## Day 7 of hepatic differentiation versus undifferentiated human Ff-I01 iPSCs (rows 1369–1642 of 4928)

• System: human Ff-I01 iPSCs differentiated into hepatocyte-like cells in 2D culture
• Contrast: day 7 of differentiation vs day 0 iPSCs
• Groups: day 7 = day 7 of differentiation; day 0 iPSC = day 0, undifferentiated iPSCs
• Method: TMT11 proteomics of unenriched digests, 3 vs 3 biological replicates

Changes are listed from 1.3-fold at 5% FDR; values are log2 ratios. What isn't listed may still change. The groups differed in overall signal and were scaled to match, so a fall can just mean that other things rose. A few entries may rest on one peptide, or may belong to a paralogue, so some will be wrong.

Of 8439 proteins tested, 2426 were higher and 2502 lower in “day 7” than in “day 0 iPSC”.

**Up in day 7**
• RP9, Retinitis pigmentosa 9 protein; +1.5, 3/3 agree
• CAMLG, Guided entry of tail-anchored proteins factor CAMLG; +1.5, 3/3 agree
• ZFP36, Tristetraprolin; +1.5, 3/3 agree
• RDH10, Retinol dehydrogenase 10; +1.5, 3/3 agree
• TMED9, Transmembrane emp24 domain-containing protein 9; +1.4, 3/3 agree
• ACOT8, Acyl-coenzyme A thioesterase 8; +1.4, 3/3 agree
• PRADC1, Protease-associated domain-containing protein 1; +1.4, 3/3 agree
• CIBAR1, CBY1-interacting BAR domain-containing protein 1; +1.4, 3/3 agree
• SLC35A2, UDP-galactose translocator; +1.4, 3/3 agree
• TULP3, Tubby-related protein 3; +1.4, 3/3 agree
• XYLT2, Xylosyltransferase 2; +1.4, 3/3 agree
• NUDT19, Acyl-coenzyme A diphosphatase NUDT19; +1.4, 3/3 agree
• SMPD2, Sphingomyelin phosphodiesterase 2; +1.4, 3/3 agree
• SRPRB, Signal recognition particle receptor subunit beta; +1.4, 3/3 agree
• MIDEAS, Mitotic deacetylase-associated SANT domain protein; +1.4, 3/3 agree
• TMEM170A, Transmembrane protein 170A; +1.4, 3/3 agree
• TMBIM6, Bax inhibitor 1; +1.4, 3/3 agree
• RCOR3, REST corepressor 3; +1.4, 3/3 agree
• DNAJB14, DnaJ homolog subfamily B member 14; +1.4, 3/3 agree
• SMPD4, Sphingomyelin phosphodiesterase 4; +1.4, 3/3 agree
• PTTG1IP, Pituitary tumor-transforming gene 1 protein-interacting protein; +1.4, 3/3 agree
• ERGIC3, Endoplasmic reticulum-Golgi intermediate compartment protein 3; +1.4, 3/3 agree
• ADAMTS9, A disintegrin and metalloproteinase with thrombospondin motifs 9; +1.4, 3/3 agree
• MSMO1, Methylsterol monooxygenase 1; +1.4, 3/3 agree
• BRI3BP, BRI3-binding protein; +1.4, 3/3 agree
• LMNB1, Lamin-B1; +1.4, 3/3 agree
• ZNF813, Zinc finger protein 813; +1.4, 3/3 agree
• SCO2, Protein SCO2 homolog, mitochondrial; +1.4, 3/3 agree
• MYO1B, Unconventional myosin-Ib; +1.4, 3/3 agree
• SQLE, Squalene monooxygenase; +1.4, 3/3 agree
• NT5DC3, 5'-nucleotidase domain-containing protein 3; +1.4, 3/3 agree
• ZNF608, Zinc finger protein 608; +1.4, 3/3 agree
• EPB41L3, Band 4.1-like protein 3; +1.4, 3/3 agree
• DHRS13, Dehydrogenase/reductase SDR family member 13; +1.4, 3/3 agree
• PLOD3, Multifunctional procollagen lysine hydroxylase and glycosyltransferase LH3; +1.4, 3/3 agree
• PHF14, PHD finger protein 14; +1.4, 3/3 agree
• CD81, Tetraspanin; +1.4, 3/3 agree
• NIPSNAP3A, Protein NipSnap homolog 3A; +1.4, 3/3 agree
• LNPEP, Leucyl-cystinyl aminopeptidase; +1.4, 3/3 agree
• DHRS7B, Dehydrogenase/reductase SDR family member 7B; +1.4, 3/3 agree
• ATP13A1, Endoplasmic reticulum transmembrane helix translocase; +1.4, 3/3 agree
• BAK1, Bcl-2 homologous antagonist/killer; +1.4, 3/3 agree
• PTPN13, Tyrosine-protein phosphatase non-receptor type 13; +1.4, 3/3 agree
• AGFG2, Arf-GAP domain and FG repeat-containing protein 2; +1.4, 3/3 agree
• TMEM41A, Transmembrane protein 41A; +1.4, 3/3 agree
• PHF20L1, PHD finger protein 20-like protein 1; +1.4, 3/3 agree
• REEP5, Receptor expression-enhancing protein 5; +1.4, 3/3 agree
• MFAP3, Microfibril-associated glycoprotein 3; +1.4, 3/3 agree
• RIPK4, Receptor-interacting serine/threonine-protein kinase 4; +1.4, 3/3 agree
• TAGLN, Transgelin; +1.4, 3/3 agree
• PPP1R18, Phostensin; +1.4, 3/3 agree
• ARHGAP28, Rho GTPase-activating protein 28; +1.4, 3/3 agree
• PPP1R14A, Protein phosphatase 1 regulatory subunit 14A; +1.4, 3/3 agree
• RETREG3, Reticulophagy regulator 3; +1.4, 3/3 agree
• PISD, Phosphatidylserine decarboxylase proenzyme, mitochondrial; +1.4, 3/3 agree
• SNX16, Sorting nexin-16; +1.4, 3/3 agree
• APLP2, Amyloid beta precursor like protein 2; +1.4, 3/3 agree
• MARVELD2, MARVEL domain-containing protein 2; +1.4, 3/3 agree
• B3GNT2, N-acetyllactosaminide beta-1,3-N-acetylglucosaminyltransferase 2; +1.4, 3/3 agree
• PLIN2, Perilipin-2; +1.4, 3/3 agree
• KIAA2013, Uncharacterized protein KIAA2013; +1.4, 3/3 agree
• RAP2B, Ras-related protein Rap-2b; +1.4, 3/3 agree
• HINT2, Adenosine 5'-monophosphoramidase HINT2; +1.4, 3/3 agree
• NFKBIL1, NF-kappa-B inhibitor-like protein 1; +1.4, 3/3 agree
• KXD1, KxDL motif-containing protein 1; +1.4, 3/3 agree
• ERMP1, Endoplasmic reticulum metallopeptidase 1; +1.4, 3/3 agree
• BCL7C, B-cell CLL/lymphoma 7 protein family member C; +1.4, 3/3 agree
• SPCS3, Signal peptidase complex subunit 3; +1.4, 3/3 agree
• SLC25A13, Electrogenic aspartate/glutamate antiporter SLC25A13, mitochondrial; +1.4, 3/3 agree
• LCLAT1, Lysocardiolipin acyltransferase 1; +1.4, 3/3 agree
• H3BN98, 40S ribosomal protein S15a; +1.4, 3/3 agree
• CYBA, Cytochrome b-245 light chain; +1.4, 3/3 agree
• ATP2B1, Plasma membrane calcium-transporting ATPase 1; +1.4, 3/3 agree
• PANX1, Pannexin-1; +1.4, 3/3 agree
• RASSF8, Ras association domain-containing protein 8; +1.4, 3/3 agree
• CLTB, Clathrin light chain B; +1.4, 3/3 agree
• HMOX1, Heme oxygenase 1; +1.4, 3/3 agree
• RAB5IF, GEL complex subunit OPTI; +1.4, 3/3 agree
• SDF2L1, Stromal cell-derived factor 2-like protein 1; +1.4, 3/3 agree
• TBC1D24, TBC1 domain family member 24; +1.4, 3/3 agree
• ZBTB43, Zinc finger and BTB domain-containing protein 43; +1.4, 3/3 agree
• FZD7, Frizzled-7; +1.4, 3/3 agree
• ZNF174, Zinc finger protein 174; +1.4, 3/3 agree
• SAP18, Histone deacetylase complex subunit SAP18; +1.4, 3/3 agree
• MARVELD3, MARVEL domain-containing protein 3; +1.4, 2/2 agree
• TRIM13, E3 ubiquitin-protein ligase TRIM13; +1.4, 3/3 agree
• HRAS, GTPase HRas; +1.4, 3/3 agree
• ICAM1, Intercellular adhesion molecule 1; +1.4, 3/3 agree
• LRIF1, Ligand-dependent nuclear receptor-interacting factor 1; +1.4, 3/3 agree
• MUSTN1, Musculoskeletal embryonic nuclear protein 1; +1.4, 3/3 agree
• PHF1, PHD finger protein 1; +1.4, 3/3 agree
• ATAD1, Outer mitochondrial transmembrane helix translocase; +1.4, 3/3 agree
• TMEM147, Transmembrane protein 147; +1.4, 3/3 agree
• BCAR3, Breast cancer anti-estrogen resistance protein 3; +1.4, 2/2 agree
• TM7SF2, Delta(14)-sterol reductase TM7SF2; +1.4, 3/3 agree
• DAG1, Dystroglycan 1; +1.4, 3/3 agree
• SLC25A33, Solute carrier family 25 member 33; +1.4, 3/3 agree
• XXYLT1, Xyloside xylosyltransferase 1; +1.4, 3/3 agree
• KDM5A, Lysine-specific demethylase 5A; +1.4, 3/3 agree
• GCNT1, Beta-1,3-galactosyl-O-glycosyl-glycoprotein beta-1,6-N-acetylglucosaminyltransferase; +1.4, 3/3 agree
• ALG13, UDP-N-acetylglucosamine transferase subunit ALG13; +1.3, 3/3 agree
• SLC4A2, Anion exchange protein 2; +1.3, 3/3 agree
• HDHD3, Haloacid dehalogenase-like hydrolase domain-containing protein 3; +1.3, 3/3 agree
• SLC5A3, Sodium/myo-inositol cotransporter; +1.3, 3/3 agree
• ERG28, Ergosterol biosynthetic protein 28 homolog; +1.3, 3/3 agree
• NR2C2, Nuclear receptor subfamily 2 group C member 2; +1.3, 2/2 agree
• TMEM214, Transmembrane protein 214; +1.3, 3/3 agree
• TYRO3, Receptor protein-tyrosine kinase; +1.3, 3/3 agree
• FKBP2, Peptidyl-prolyl cis-trans isomerase FKBP2; +1.3, 3/3 agree
• FAM83F, Protein FAM83F; +1.3, 3/3 agree
• RACGAP1, Rac GTPase-activating protein 1; +1.3, 3/3 agree
• KRI1, Protein KRI1 homolog; +1.3, 3/3 agree
• CACNB4, Voltage-dependent L-type calcium channel subunit beta-4; +1.3, 3/3 agree
• EIF2AK3, Eukaryotic translation initiation factor 2-alpha kinase 3; +1.3, 3/3 agree
• LAMTOR2, Ragulator complex protein LAMTOR2; +1.3, 3/3 agree
• TOR1B, Torsin-1B; +1.3, 3/3 agree
• NMNAT1, Nicotinamide/nicotinic acid mononucleotide adenylyltransferase 1; +1.3, 3/3 agree
• UBE2G2, Ubiquitin-conjugating enzyme E2 G2; +1.3, 3/3 agree
• GOSR2, Golgi SNAP receptor complex member 2; +1.3, 3/3 agree
• CIR1, Corepressor interacting with RBPJ 1; +1.3, 3/3 agree
• SMARCD3, SWI/SNF-related matrix-associated actin-dependent regulator of chromatin subfamily D member 3; +1.3, 3/3 agree
• TPM4; +1.3, 3/3 agree
• NEMP1, Nuclear envelope integral membrane protein 1; +1.3, 3/3 agree
• AKAP17A, A-kinase anchor protein 17A; +1.3, 3/3 agree
• DIABLO, Diablo IAP-binding mitochondrial protein; +1.3, 3/3 agree
• B4GALT4, Beta-1,4-galactosyltransferase 4; +1.3, 3/3 agree
• ENDOG, Endonuclease G, mitochondrial; +1.3, 3/3 agree
• ANKRD46, Ankyrin repeat domain-containing protein 46; +1.3, 3/3 agree
• PDZD8, PDZ domain-containing protein 8; +1.3, 3/3 agree
• ARG1, Arginase-1; +1.3, 2/2 agree
• NRIP1, Nuclear receptor-interacting protein 1; +1.3, 3/3 agree
• TMEM115, Transmembrane protein 115; +1.3, 3/3 agree
• SNX19, Sorting nexin-19; +1.3, 3/3 agree
• ZNF614, Zinc finger protein 614; +1.3, 2/2 agree
• BNIP1, Vesicle transport protein SEC20; +1.3, 3/3 agree
• IKBIP, Inhibitor of nuclear factor kappa-B kinase-interacting protein; +1.3, 3/3 agree
• SGPP1, Sphingosine-1-phosphate phosphatase 1; +1.3, 3/3 agree

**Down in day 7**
• ARFGEF3, Brefeldin A-inhibited guanine nucleotide-exchange protein 3; -1.3, 3/3 agree
• OXR1, Oxidation resistance protein 1; -1.3, 3/3 agree
• CPN1, Carboxypeptidase N catalytic chain; -1.3, 3/3 agree
• USP48, Ubiquitin carboxyl-terminal hydrolase 48; -1.3, 3/3 agree
• PCNA, Proliferating cell nuclear antigen; -1.3, 3/3 agree
• SNX5, Sorting nexin-5; -1.3, 3/3 agree
• BTF3, Transcription factor BTF3; -1.3, 3/3 agree
• LIMD2, LIM domain-containing protein 2; -1.3, 2/2 agree
• DPH1, Diphthamide biosynthesis protein 1; -1.3, 2/2 agree
• MTRR, Methionine synthase reductase; -1.3, 3/3 agree
• MIS18A, Protein Mis18-alpha; -1.3, 3/3 agree
• HAUS6, HAUS augmin-like complex subunit 6; -1.3, 3/3 agree
• CDK1, Cyclin-dependent kinase 1; -1.3, 3/3 agree
• METAP2, Methionine aminopeptidase 2; -1.3, 3/3 agree
• PAIP2, Polyadenylate-binding protein-interacting protein 2; -1.3, 3/3 agree
• UCHL3, Ubiquitin carboxyl-terminal hydrolase isozyme L3; -1.3, 3/3 agree
• PGP, Glycerol-3-phosphate phosphatase; -1.3, 3/3 agree
• IRF3, Interferon regulatory factor 3; -1.3, 3/3 agree
• DDX19A, ATP-dependent RNA helicase DDX19A; -1.3, 3/3 agree
• NMT1, Glycylpeptide N-tetradecanoyltransferase 1; -1.3, 3/3 agree
• PGAM1, Phosphoglycerate mutase 1; -1.3, 3/3 agree
• ZC2HC1A, Zinc finger C2HC domain-containing protein 1A; -1.3, 3/3 agree
• UBE4B, Ubiquitin conjugation factor E4 B; -1.3, 3/3 agree
• GLUL, Glutamine synthetase; -1.3, 3/3 agree
• IQGAP2, Ras GTPase-activating-like protein IQGAP2; -1.3, 3/3 agree
• ZWINT, Outer kinetochore KNL1 complex subunit ZWINT; -1.3, 3/3 agree
• PRDX2, Peroxiredoxin-2; -1.3, 3/3 agree
• ARIH1, E3 ubiquitin-protein ligase ARIH1; -1.3, 3/3 agree
• MELK, Maternal embryonic leucine zipper kinase; -1.3, 3/3 agree
• PIH1D1, PIH1 domain-containing protein 1; -1.3, 3/3 agree
• HSP90AB2P, Putative heat shock protein HSP 90-beta 2; -1.3, 3/3 agree
• NYNRIN, Protein NYNRIN; -1.3, 3/3 agree
• APOC4-APOC2, Apolipoprotein C-II; -1.3, 2/2 agree
• NCAPG2, Condensin-2 complex subunit G2; -1.3, 3/3 agree
• PSPH, Phosphoserine phosphatase; -1.3, 3/3 agree
• HERC1, Probable E3 ubiquitin-protein ligase HERC1; -1.3, 3/3 agree
• LZTFL1, Leucine zipper transcription factor-like protein 1; -1.3, 3/3 agree
• CAMKMT, Calmodulin-lysine N-methyltransferase; -1.3, 3/3 agree
• POLD1, DNA polymerase; -1.3, 3/3 agree
• RFX7, DNA-binding protein RFX7; -1.3, 3/3 agree
• VCL, Vinculin; -1.3, 3/3 agree
• TERF1, Telomeric repeat-binding factor 1; -1.3, 3/3 agree
• CMBL, Carboxymethylenebutenolidase homolog; -1.3, 3/3 agree
• LRRN1, Leucine-rich repeat neuronal protein 1; -1.3, 3/3 agree
• STRAP, Serine-threonine kinase receptor-associated protein; -1.3, 3/3 agree
• UHRF1, E3 ubiquitin-protein ligase UHRF1; -1.3, 3/3 agree
• ZNF330, Zinc finger protein 330; -1.3, 3/3 agree
• ANKRD52, Serine/threonine-protein phosphatase 6 regulatory ankyrin repeat subunit C; -1.3, 3/3 agree
• F8A1, 40-kDa huntingtin-associated protein; -1.3, 3/3 agree
• DIS3L2, DIS3-like exonuclease 2; -1.3, 3/3 agree
• FAU, 40S ribosomal protein S30; -1.3, 3/3 agree
• CNBP, CCHC-type zinc finger nucleic acid binding protein; -1.3, 3/3 agree
• DNAAF5, Dynein axonemal assembly factor 5; -1.3, 3/3 agree
• AIF1L, Allograft inflammatory factor 1-like; -1.3, 3/3 agree
• YBX1, Y-box-binding protein 1; -1.3, 3/3 agree
• SBF2, Myotubularin-related protein 13; -1.3, 3/3 agree
• PAN2, PAN2-PAN3 deadenylation complex catalytic subunit PAN2; -1.3, 3/3 agree
• FKBP4, Peptidyl-prolyl cis-trans isomerase FKBP4; -1.3, 3/3 agree
• YTHDF2, YTH domain-containing family protein 2; -1.3, 3/3 agree
• ZNF738, Protein ZNF738; -1.3, 3/3 agree
• RPL6, Large ribosomal subunit protein eL6; -1.3, 3/3 agree
• RNF123, E3 ubiquitin-protein ligase RNF123; -1.3, 3/3 agree
• NDOR1, NADPH-dependent diflavin oxidoreductase 1; -1.3, 3/3 agree
• PPP5C, Serine/threonine-protein phosphatase; -1.3, 3/3 agree
• MRTFB, Myocardin-related transcription factor B; -1.3, 3/3 agree
• WDR54, WD repeat-containing protein 54; -1.3, 2/2 agree
• MTM1, Myotubularin; -1.3, 3/3 agree
• DNMT1, DNA (cytosine-5)-methyltransferase 1; -1.3, 3/3 agree
• ARAP1, Arf-GAP with Rho-GAP domain, ANK repeat and PH domain-containing protein 1; -1.3, 3/3 agree
• REPIN1, DNA-binding protein REPIN1; -1.3, 3/3 agree
• PPP6C, Serine/threonine-protein phosphatase 6 catalytic subunit; -1.3, 3/3 agree
• TMEM55A, Type 2 phosphatidylinositol 4,5-bisphosphate 4-phosphatase; -1.3, 3/3 agree
• RPS24, 40S ribosomal protein S24; -1.3, 3/3 agree
• RPAP3, RNA polymerase II-associated protein 3; -1.3, 3/3 agree
• PHLDB1, Pleckstrin homology-like domain family B member 1; -1.3, 3/3 agree
• RPS2, Small ribosomal subunit protein uS5; -1.3, 3/3 agree
• UBL7, Ubiquitin-like protein 7; -1.3, 3/3 agree
• EEF2, Elongation factor 2; -1.3, 3/3 agree
• SKIC2, Superkiller complex protein 2; -1.3, 3/3 agree
• PRKAR2B, cAMP-dependent protein kinase type II-beta regulatory subunit; -1.3, 3/3 agree
• PPP1R35, Protein phosphatase 1 regulatory subunit 35; -1.3, 2/2 agree
• C19orf66, UPF0515 protein C19orf66; -1.3, 3/3 agree
• RPS16, Small ribosomal subunit protein uS9; -1.3, 3/3 agree
• GLOD4, Glyoxalase domain-containing protein 4; -1.3, 3/3 agree
• CZIB, CXXC motif containing zinc binding protein; -1.3, 3/3 agree
• ALDH4A1, Delta-1-pyrroline-5-carboxylate dehydrogenase, mitochondrial; -1.3, 3/3 agree
• UAP1, UDP-N-acetylhexosamine pyrophosphorylase; -1.3, 3/3 agree
• DUSP23, Dual specificity protein phosphatase 23; -1.3, 3/3 agree
• ATG7, Ubiquitin-like modifier-activating enzyme ATG7; -1.3, 3/3 agree
• PKIG, cAMP-dependent protein kinase inhibitor gamma; -1.3, 3/3 agree
• ARHGAP19, Rho GTPase-activating protein 19; -1.3, 3/3 agree
• AHCYL2, Adenosylhomocysteinase 3; -1.3, 3/3 agree
• MTMR12, Myotubularin-related protein 12; -1.3, 3/3 agree
• RPL15, Large ribosomal subunit protein eL15; -1.3, 3/3 agree
• SERBP1, SERPINE1 mRNA-binding protein 1; -1.3, 3/3 agree
• MYO1E, Unconventional myosin-Ie; -1.3, 3/3 agree
• FAM124A, Protein FAM124A; -1.3, 3/3 agree
• ARPIN, Arpin; -1.3, 3/3 agree
• WDR19, WD repeat-containing protein 19; -1.3, 3/3 agree
• USP24, Ubiquitin carboxyl-terminal hydrolase 24; -1.3, 3/3 agree
• IFT140, Intraflagellar transport protein 140 homolog; -1.3, 3/3 agree
• TRIM24, Transcription intermediary factor 1-alpha; -1.3, 3/3 agree
• TPCN1, Two pore calcium channel protein 1; -1.3, 3/3 agree
• DDAH1, N(G),N(G)-dimethylarginine dimethylaminohydrolase 1; -1.3, 3/3 agree
• MAGI1, Membrane-associated guanylate kinase, WW and PDZ domain-containing protein 1; -1.3, 3/3 agree
• XPO6, Exportin-6; -1.3, 3/3 agree
• EEF1E1, Eukaryotic translation elongation factor 1 epsilon-1; -1.3, 3/3 agree
• ANP32E, Acidic leucine-rich nuclear phosphoprotein 32 family member E; -1.3, 3/3 agree
• XPO5, Exportin-5; -1.3, 3/3 agree
• RANBP17, Ran-binding protein 17; -1.2, 3/3 agree
• RWDD1, RWD domain-containing protein 1; -1.2, 2/2 agree
• ORAOV1, Oral cancer-overexpressed protein 1; -1.2, 2/2 agree
• CHTF8, Chromosome transmission fidelity protein 8 homolog; -1.2, 3/3 agree
• CCNT2, Cyclin-T2; -1.2, 3/3 agree
• NOVA1, RNA-binding protein Nova-1; -1.2, 3/3 agree
• PARK7, Parkinson disease protein 7; -1.2, 3/3 agree
• USP13, Ubiquitin carboxyl-terminal hydrolase 13; -1.2, 3/3 agree
• NUDT10, Diphosphoinositol polyphosphate phosphohydrolase 3-alpha; -1.2, 3/3 agree
• ACAD8, Isobutyryl-CoA dehydrogenase, mitochondrial; -1.2, 3/3 agree
• LXN, Latexin; -1.2, 3/3 agree
• TNPO3, Transportin-3; -1.2, 3/3 agree
• ECHDC3, Enoyl-CoA hydratase domain-containing protein 3, mitochondrial; -1.2, 3/3 agree
• CHM, Rab proteins geranylgeranyltransferase component A 1; -1.2, 3/3 agree
• AMPD2, AMP deaminase 2; -1.2, 3/3 agree
• RFXAP, Regulatory factor X-associated protein; -1.2, 2/2 agree
• POLA1, DNA polymerase; -1.2, 3/3 agree
• HEATR5A, HEAT repeat-containing protein 5A; -1.2, 3/3 agree
• GPN3, GPN-loop GTPase 3; -1.2, 3/3 agree
• RPL36, Large ribosomal subunit protein eL36; -1.2, 3/3 agree
• USP8, Ubiquitin carboxyl-terminal hydrolase 8; -1.2, 3/3 agree
• TRAPPC6A, Trafficking protein particle complex subunit 6A; -1.2, 3/3 agree
• SEPT10, Septin-10; -1.2, 3/3 agree
• TRIM37, E3 ubiquitin-protein ligase TRIM37; -1.2, 3/3 agree
• BOLA2, BolA-like protein 2; -1.2, 3/3 agree
• GRHPR, Glyoxylate reductase/hydroxypyruvate reductase; -1.2, 3/3 agree
• SCLY, Selenocysteine lyase; -1.2, 3/3 agree
• PPIA, Peptidyl-prolyl cis-trans isomerase A; -1.2, 3/3 agree